TDH2, Glyceraldehyde-3-phosphate dehydrogenase 2 in Saccharomyces cerevisiae

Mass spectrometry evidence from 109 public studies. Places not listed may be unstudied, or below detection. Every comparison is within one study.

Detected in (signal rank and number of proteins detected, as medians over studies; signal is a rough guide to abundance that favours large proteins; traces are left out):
• yeast bread (Triticum aestivum with Saccharomyces cerevisiae) [rank 24 of 1400 (1 study)]
• colonies [rank 100 of 2500 (1 study)]
• cultured cells [rank 120 of 2500 (87 studies, middle half 52 to 290)]
• meiotic cells [rank 140 of 2600 (1 study)]

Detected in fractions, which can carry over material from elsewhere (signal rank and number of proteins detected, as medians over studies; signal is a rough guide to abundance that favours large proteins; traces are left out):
• cultured cells, cytosol [rank 21 of 2600 (1 study)]
• cultured cells, 6,000 g pellet [rank 95 of 4000 (1 study)]
• cultured cells, soluble fraction [rank 77 of 2200 (4 studies, 34 to 440)]
• cultured cells, 12,000 g pellet [rank 110 of 3600 (1 study)]
• cultured cells, 24,000 g pellet [rank 120 of 3400 (1 study)]
• cultured cells, 3,000 g pellet [rank 130 of 3900 (1 study)]
• cultured cells, 1,000 g pellet [rank 130 of 3900 (1 study)]
• cultured cells, vacuoles [rank 120 of 2000 (2 studies, 3 to 230)]
• cultured cells, insoluble fraction [rank 170 of 3300 (1 study)]
• cultured cells, 78,000 g pellet [rank 190 of 2800 (1 study)]
• cultured cells, mitochondria [rank 200 of 3000 (3 studies, 27 to 350)]
• cultured cells, nucleus [rank 280 of 3400 (2 studies, 110 to 450)]
• cultured cells, monosome fraction F1 [rank 170 of 1000 (1 study)]
• cultured cells, polysome fraction F2 (disomes) [rank 190 of 920 (1 study)]
• cultured cells, polysome fraction F4 [rank 220 of 810 (1 study)]
• cultured cells, polysome fraction F3 [rank 240 of 840 (1 study)]
• cultured cells, ribosomes [rank 470 of 1900 (1 study)]

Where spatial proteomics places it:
• cytosol [yeast cells]

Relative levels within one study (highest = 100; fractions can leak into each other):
• fractions of cultured cells: whole 100, crude membranes 14, ER membranes, Rtn1 immunoisolation 4, carbonate-washed membranes 2
• fractions of cultured cells: 100 kDa filter retentate 100, 50 kDa filter retentate 45
• fractions of cultured cells: cytosol 100, 24,000 g pellet 25, 1,000 g pellet 25, 3,000 g pellet 25, down to 78,000 g pellet 11

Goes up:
• two-compartment scale-down system with glucose gradients vs single well-mixed chemostat [glucose-limited chemostat cultures of Saccharomyces cerevisiae CEN.PK113-7D]: 1.5x (n=18)
• 12 °C vs 30 °C [Saccharomyces cerevisiae bioethanol strain Ethanol Red grown in anaerobic glucose-limited chemostats]: 3x (n=3)
• 42 °C for 60 min vs 25 °C, wild type [Saccharomyces cerevisiae cells]: 2.3x (n=3)
• 37 °C for 60 min vs 25 °C, wild type [Saccharomyces cerevisiae cells]: 2.5x (n=3)
• 42 °C for 60 min vs 25 °C, Hsf1-depleted Msn2/4-deleted cells [Saccharomyces cerevisiae cells]: 1.6x (n=3)
• 37 °C for 60 min vs 25 °C, Hsf1-depleted Msn2/4-deleted cells [Saccharomyces cerevisiae cells]: 2.3x (n=3)
• 42 °C for 30 min vs 25 °C, Hsf1-depleted Msn2/4-deleted cells [Saccharomyces cerevisiae anchor-away strain cells]: 2.1x (n=3)
• atg13 pho81 double deletion vs wild type, both under nitrogen starvation [Saccharomyces cerevisiae W303-derived yeast cells]: 1.7x (n=3)
• desiccated and rehydrated soluble fraction vs total lysate [clarified lysate of Saccharomyces cerevisiae BY4742 cells from log-phase culture]: 2x (n=3)
• 8 mM DTT (2 h) vs untreated [whole-cell homogenate of Saccharomyces cerevisiae (strain SSY122) cells grown in SCD medium]: 1.8x (n=3)

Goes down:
• spe1 deletion vs wild type, both under 6 h nitrogen starvation [Saccharomyces cerevisiae BY4741 yeast cells]: 1.6x (n=4)
• tif51A-3 eIF5A mutant vs wild-type, both at 25°C [Saccharomyces cerevisiae BY4741 cells grown in YPD]: 2.6x (n=3)
• ethanol vs glucose as carbon source, wild type [Saccharomyces cerevisiae cells]: 1.9x (n=4)

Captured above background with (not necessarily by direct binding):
• HA-PUB1 WT pull-down vs background control pull-down [anti-HA pull-downs from Saccharomyces cerevisiae cell lysates]: 5.5x (n=5)
• HA-PUB1 mutant N pull-down vs background control pull-down [anti-HA pull-downs from Saccharomyces cerevisiae cell lysates]: 5.8x (n=5)
• Dhh1-TAP pull-down vs total extract [TAP-tag purifications from Saccharomyces cerevisiae cells vs total protein extract of Saccharomyces cerevisiae cells]: 17x (n=3)
• Hsp78-GFP pull-down vs control pull-down, both in rho0 cells [anti-GFP pull-downs from Saccharomyces cerevisiae rho0 cells lacking mitochondrial DNA grown in galactose medium]: 2x (n=4)
• GFP-Atg11 pull-down vs GFP alone [anti-GFP pull-downs from phosphate-starved Saccharomyces cerevisiae cells]: 2.5x (n=4)
• Pwp2-GFP pull-down vs GFP alone, both with b2-DHFR clogger induced [GFP-Trap pull-downs from baker's yeast cells]: quantified only in Pwp2 clogger (n=4)

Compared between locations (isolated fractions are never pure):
• pellet vs supernatant fraction, unstressed [high-speed sedimentation fractions of cross-linked lysate of Saccharomyces cerevisiae cells expressing Myc-tagged Tpk3]: 8.3x lower (n=3)
• Elo3-isolated ER membranes vs whole cell lysate [Saccharomyces cerevisiae cells expressing Elo3 bait grown in SCD complete medium]: 7x lower (n=3)
• Rtn1-isolated ER membranes vs whole cell lysate [Saccharomyces cerevisiae cells expressing Rtn1 bait grown in SCD complete medium]: 6.3x lower (n=3)

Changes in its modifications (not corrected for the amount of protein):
• T182 phosphorylation (P00358): starvation vs exponential growth [Saccharomyces cerevisiae BY4741 cells]: 6.2x higher (n=2)